Title: caska – Peripheral plasma membrane protein CASK in Danio rerio [A0A8M6Z054]

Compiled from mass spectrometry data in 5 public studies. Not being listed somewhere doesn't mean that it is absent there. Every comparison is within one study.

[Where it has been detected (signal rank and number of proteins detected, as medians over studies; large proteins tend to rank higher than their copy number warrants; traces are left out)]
  embryo  rank 2600 of 7700 (1 study)
  ventricle  rank 3200 of 5000 (1 study)
  liver  rank 3300 of 5200 (1 study)
  atrium  rank 3300 of 5300 (1 study)
  larval trunk  rank 3700 of 5700 (1 study)
  PAC2 cells  rank 4400 of 6400 (1 study)